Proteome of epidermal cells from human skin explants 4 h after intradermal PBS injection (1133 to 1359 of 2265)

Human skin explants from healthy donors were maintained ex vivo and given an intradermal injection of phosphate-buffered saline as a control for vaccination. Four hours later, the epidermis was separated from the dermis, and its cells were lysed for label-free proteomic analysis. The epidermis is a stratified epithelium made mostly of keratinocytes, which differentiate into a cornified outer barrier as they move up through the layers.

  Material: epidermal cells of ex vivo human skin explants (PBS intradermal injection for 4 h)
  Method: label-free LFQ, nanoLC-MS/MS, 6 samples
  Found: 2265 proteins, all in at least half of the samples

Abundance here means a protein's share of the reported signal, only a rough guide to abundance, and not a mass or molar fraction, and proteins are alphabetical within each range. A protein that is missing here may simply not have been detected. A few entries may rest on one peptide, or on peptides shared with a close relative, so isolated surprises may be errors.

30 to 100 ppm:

| gene | protein |
| --- | --- |
| A2M | Alpha-2-macroglobulin |
| AARS1 | Alanine--tRNA ligase, cytoplasmic |
| ACO1 | Cytoplasmic aconitate hydratase |
| ACSS1 | Acetyl-coenzyme A synthetase 2-like, mitochondrial |
| ACTN1/ACTN2 | Alpha-actinin-1 |
| ADH5 | Alcohol dehydrogenase class-3 |
| AGL | Glycogen debranching enzyme |
| AGO2 | Protein argonaute-2 |
| APEH | Acylamino-acid-releasing enzyme |
| ARHGEF10L | Rho guanine nucleotide exchange factor 10-like protein |
| ARIH1 | E3 ubiquitin-protein ligase ARIH1 |
| ATP2B1 | Plasma membrane calcium-transporting ATPase 1 |
| ATP5F1C | ATP synthase F(1) complex subunit gamma, mitochondrial |
| ATP5PO | ATP synthase peripheral stalk subunit OSCP, mitochondrial |
| BBOX1 | Gamma-butyrobetaine dioxygenase |
| BCKDK | Branched-chain alpha-ketoacid dehydrogenase kinase |
| BLVRA | Biliverdin reductase A |
| CAD | Multifunctional protein CAD |
| CAPZA1 | F-actin-capping protein subunit alpha-1 |
| CAVIN1 | Caveolae-associated protein 1 |
| CC2D1A | Coiled-coil and C2 domain-containing protein 1A |
| CCDC9 | Coiled-coil domain-containing protein 9 |
| CDC42EP4 | Cdc42 effector protein 4 |
| CGN | Cingulin |
| CIAO2B | Cytosolic iron-sulfur assembly component 2B |
| CKAP5 | Cytoskeleton-associated protein 5 |
| CLEC2A | C-type lectin domain family 2 member A |
| CNDP2 | Cytosolic non-specific dipeptidase |
| COX6C | Cytochrome c oxidase subunit 6C |
| CPD | Carboxypeptidase D |
| CPT1A | Carnitine O-palmitoyltransferase 1, liver isoform |
| CSNK2A2 | Casein kinase II subunit alpha' |
| CTSC | Dipeptidyl peptidase 1 |
| CTTNBP2NL | CTTNBP2 N-terminal-like protein |
| CUL2 | Cullin-2 |
| CUX1 | Protein CASP |
| CXADR | Coxsackievirus and adenovirus receptor |
| DCTPP1 | dCTP pyrophosphatase 1 |
| DDX42 | ATP-dependent RNA helicase DDX42 |
| DLAT | Dihydrolipoyllysine-residue acetyltransferase component of pyruvate dehydrogenase complex, mitochondrial |
| DLG1 | Disks large homolog 1 |
| EBP | 3-beta-hydroxysteroid-Delta(8),Delta(7)-isomerase |
| ECPAS | Proteasome adapter and scaffold protein ECM29 |
| EHD1 | EH domain-containing protein 1 |
| EIF2B3 | Translation initiation factor eIF2B subunit gamma |
| EIF2B5 | Translation initiation factor eIF2B subunit epsilon |
| EIF3I | Eukaryotic translation initiation factor 3 subunit I |
| ERP29 | Endoplasmic reticulum resident protein 29 |
| ESYT2 | Extended synaptotagmin-2 |
| ETHE1 | Persulfide dioxygenase ETHE1, mitochondrial |
| EXOSC10 | Exosome complex component 10 |
| FAF2 | FAS-associated factor 2 |
| FAM120A | Constitutive coactivator of PPAR-gamma-like protein 1 |
| FAM83C | Protein FAM83C |
| FBXL8 | F-box/LRR-repeat protein 8 |
| FHL1 | Four and a half LIM domains protein 1 |
| FKBP9 | Peptidyl-prolyl cis-trans isomerase FKBP9 |
| FTH1 | Ferritin heavy chain |
| GALT | Galactose-1-phosphate uridylyltransferase |
| GART | Trifunctional purine biosynthetic protein adenosine-3 |
| GCN1 | Stalled ribosome sensor GCN1 |
| GGCT | Gamma-glutamylcyclotransferase |
| GIT1 | ARF GTPase-activating protein GIT1 |
| GJA1 | Gap junction alpha-1 protein |
| GRHPR | Glyoxylate reductase/hydroxypyruvate reductase |
| HBD | Hemoglobin subunit delta |
| HLA-F | HLA class I histocompatibility antigen, alpha chain F |
| HNRNPH2 | Heterogeneous nuclear ribonucleoprotein H2 |
| HNRNPUL1 | Heterogeneous nuclear ribonucleoprotein U-like protein 1 |
| HP/HPR | Haptoglobin |
| HSD17B12 | Very-long-chain 3-oxoacyl-CoA reductase |
| HTATSF1 | 17S U2 SnRNP complex component HTATSF1 |
| IGHA1/IGHA2 | Immunoglobulin heavy constant alpha 1 |
| IGHG1 | Immunoglobulin heavy constant gamma 1 |
| IPO4 | Importin-4 |
| IPO7 | Importin-7 |
| ISOC1 | Isochorismatase domain-containing protein 1 |
| KARS1 | Lysine--tRNA ligase |
| KEAP1 | Kelch-like ECH-associated protein 1 |
| KLC1/KLC2 | Kinesin light chain 1 |
| KRT80 | Keratin, type II cytoskeletal 80 |
| KRTDAP | Keratinocyte differentiation-associated protein |
| LETM1 | Mitochondrial proton/calcium exchanger protein |
| LGALS3BP | Galectin-3-binding protein |
| LMO7 | LIM domain only protein 7 |
| LNPK | Endoplasmic reticulum junction formation protein lunapark |
| LUC7L3 | Luc7-like protein 3 |
| LYPLAL1 | Lysophospholipase-like protein 1 |
| MAB21L4 | Protein mab-21-like 4 |
| MEMO1 | Protein MEMO1 |
| MGST3 | Glutathione S-transferase 3, mitochondrial |
| MLEC | Malectin |
| MRPL39 | Large ribosomal subunit protein mL39 |
| MRRF | Ribosome-recycling factor, mitochondrial |
| MTCH1 | Mitochondrial carrier homolog 1 |
| NAE1 | NEDD8-activating enzyme E1 regulatory subunit |
| NDUFB1 | NADH dehydrogenase [ubiquinone] 1 beta subcomplex subunit 1 |
| NEK9 | Serine/threonine-protein kinase Nek9 |
| NHSL1 | NHS-like protein 1 |
| NLRX1 | NLR family member X1 |
| NOP2 | 28S rRNA (cytosine(4447)-C(5))-methyltransferase |
| NOP56 | Nucleolar protein 56 |
| NRDC | Nardilysin |
| NT5C | 5'(3')-deoxyribonucleotidase, cytosolic type |
| NUDCD1 | NudC domain-containing protein 1 |
| PABPC1/PABPC3/PABPC4/… | Polyadenylate-binding protein 1 |
| PAIP1 | Polyadenylate-binding protein-interacting protein 1 |
| PCCA | Propionyl-CoA carboxylase alpha chain, mitochondrial |
| PCK2 | Phosphoenolpyruvate carboxykinase [GTP], mitochondrial |
| PDE12 | 2',5'-phosphodiesterase 12 |
| PFKM | ATP-dependent 6-phosphofructokinase, muscle type |
| PFKP | ATP-dependent 6-phosphofructokinase, platelet type |
| PHACTR4 | Phosphatase and actin regulator 4 |
| PITPNB | Phosphatidylinositol transfer protein beta isoform |
| PLD3 | 5'-3' exonuclease PLD3 |
| POR | NADPH--cytochrome P450 reductase |
| PPOX | Protoporphyrinogen oxidase |
| PPP4C | Serine/threonine-protein phosphatase 4 catalytic subunit |
| PRDX5 | Peroxiredoxin-5, mitochondrial |
| PRKAA1/PRKAA2 | 5'-AMP-activated protein kinase catalytic subunit alpha-1 |
| PRKD2 | Serine/threonine-protein kinase D2 |
| PRRC2C | Protein PRRC2C |
| PSMC3 | 26S proteasome regulatory subunit 6A |
| PSMD13 | 26S proteasome non-ATPase regulatory subunit 13 |
| PTPN11 | Tyrosine-protein phosphatase non-receptor type 11 |
| PTPN13 | Tyrosine-protein phosphatase non-receptor type 13 |
| PTPRC | Receptor-type tyrosine-protein phosphatase C |
| PUS1 | Pseudouridylate synthase 1 homolog |
| RAB1B/RAB1C/RAB1A | Ras-related protein Rab-1B |
| RAB25 | Ras-related protein Rab-25 |
| RABEP2 | Rab GTPase-binding effector protein 2 |
| RAC1/RAC3/RAC2 | Ras-related C3 botulinum toxin substrate 1 |
| RAD50 | DNA repair protein RAD50 |
| RALY | RNA-binding protein Raly |
| RAN | GTP-binding nuclear protein Ran |
| RIN1 | Ras and Rab interactor 1 |
| RNF113A | E3 ubiquitin-protein ligase RNF113A |
| ROCK2 | Rho-associated protein kinase 2 |
| RPL10 | Large ribosomal subunit protein uL16 |
| RPL15 | Large ribosomal subunit protein eL15 |
| RPL26L1/RPL26 | Ribosomal protein uL24-like |
| RPL27A | Large ribosomal subunit protein uL15 |
| RPL7A | Large ribosomal subunit protein eL8 |
| RPS2 | Small ribosomal subunit protein uS5 |
| RPS6 | Small ribosomal subunit protein eS6 |
| RRM2B/RRM2 | Ribonucleoside-diphosphate reductase subunit M2 B |
| RSRC2 | Arginine/serine-rich coiled-coil protein 2 |
| RWDD4 | RWD domain-containing protein 4 |
| SCCPDH | Saccharopine dehydrogenase-like oxidoreductase |
| SEC61G | Protein transport protein Sec61 subunit gamma |
| SERPINB1 | Leukocyte elastase inhibitor |
| SERPINB3 | Serpin B3 |
| SLC25A1 | Tricarboxylate transport protein, mitochondrial |
| SLC3A2 | Amino acid transporter heavy chain SLC3A2 |
| SLC44A2 | Choline transporter-like protein 2 |
| SMARCA4 | SWI/SNF-related matrix-associated actin-dependent regulator of chromatin subfamily A member 4 |
| SMARCE1 | SWI/SNF-related matrix-associated actin-dependent regulator of chromatin subfamily E member 1 |
| SRM | Spermidine synthase |
| SSH3 | Protein phosphatase Slingshot homolog 3 |
| STRN | Striatin |
| SURF4 | Surfeit locus protein 4 |
| TBCD | Tubulin-specific chaperone D |
| TCOF1 | Treacle protein |
| TGM1 | Protein-glutamine gamma-glutamyltransferase K |
| TM9SF3 | Transmembrane 9 superfamily member 3 |
| TM9SF4 | Transmembrane 9 superfamily member 4 |
| TMEM192 | Transmembrane protein 192 |
| TP63 | Tumor protein 63 |
| TSC22D4 | TSC22 domain family protein 4 |
| TYRP1 | 5,6-dihydroxyindole-2-carboxylic acid oxidase |
| U2SURP | U2 snRNP-associated SURP motif-containing protein |
| UBA3 | NEDD8-activating enzyme E1 catalytic subunit |
| UBE2Z | Ubiquitin-conjugating enzyme E2 Z |
| UQCRFS1/UQCRFS1P1 | Cytochrome b-c1 complex subunit Rieske, mitochondrial |
| UROD | Uroporphyrinogen decarboxylase |
| USF2 | Upstream stimulatory factor 2 |
| USP47 | Ubiquitin carboxyl-terminal hydrolase 47 |
| VASP | Vasodilator-stimulated phosphoprotein |
| VDAC2 | Non-selective voltage-gated ion channel VDAC2 |
| VPS4B/FIGNL1 | Vacuolar protein sorting-associated protein 4B |
| WDR13 | WD repeat-containing protein 13 |
| WDR47 | WD repeat-containing protein 47 |
| YWHAH | 14-3-3 protein eta |
| ZNF92/ZNF273/ZNF430 | Zinc finger protein 92 |

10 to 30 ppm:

| gene | name |
| --- | --- |
| AGO1 | Protein argonaute-1 |
| AIMP2 | Aminoacyl tRNA synthase complex-interacting multifunctional protein 2 |
| ALDH5A1 | Succinate-semialdehyde dehydrogenase, mitochondrial |
| ARHGEF1 | Rho guanine nucleotide exchange factor 1 |
| ATP6AP1 | V-type proton ATPase subunit S1 |
| CADM4 | Cell adhesion molecule 4 |
| CAV1 | Caveolin-1 |
| CAVIN3 | Caveolae-associated protein 3 |
| CCDC22 | Coiled-coil domain-containing protein 22 |
| COBL | Protein cordon-bleu |
| DGLUCY | D-glutamate cyclase, mitochondrial |
| EEFSEC | Selenocysteine-specific elongation factor |
| ENDOD1 | Endonuclease domain-containing 1 protein |
| ETFA | Electron transfer flavoprotein subunit alpha, mitochondrial |
| FAM98B | Protein FAM98B |
| GATC | Glutamyl-tRNA(Gln) amidotransferase subunit C, mitochondrial |
| GCA | Grancalcin |
| GNL1 | Guanine nucleotide-binding protein-like 1 |
| HSPA2 | Heat shock-related 70 kDa protein 2 |
| KIAA1217 | Sickle tail protein homolog |
| KRT31/KRT33A/KRT34 | Keratin, type I cuticular Ha1 |
| MCCC1 | Methylcrotonoyl-CoA carboxylase subunit alpha, mitochondrial |
| MYO6 | Unconventional myosin-VI |
| OPA1 | Dynamin-like GTPase OPA1, mitochondrial |
| PCNA | Proliferating cell nuclear antigen |
| PES1 | Pescadillo homolog |
| PGM3 | Phosphoacetylglucosamine mutase |
| PMEL | Melanocyte protein PMEL |
| PPCS | Phosphopantothenate--cysteine ligase |
| PTK7 | Inactive tyrosine-protein kinase 7 |
| RAB9A | Ras-related protein Rab-9A |
| REPS1 | RalBP1-associated Eps domain-containing protein 1 |
| RHOT1 | Mitochondrial Rho GTPase 1 |
| RPS17 | Small ribosomal subunit protein eS17 |
| SEH1L | Nucleoporin SEH1 |
| SPTA1 | Spectrin alpha chain, erythrocytic 1 |
| TMEM50B | Transmembrane protein 50B |
| TRADD | Tumor necrosis factor receptor type 1-associated DEATH domain protein |
| TRIM47 | E3 ubiquitin-protein ligase TRIM47 |
| TUBA1C | Tubulin alpha-1C chain |
| UBAC1 | Ubiquitin-associated domain-containing protein 1 |
| UBXN6 | UBX domain-containing protein 6 |
| YKT6 | Synaptobrevin homolog YKT6 |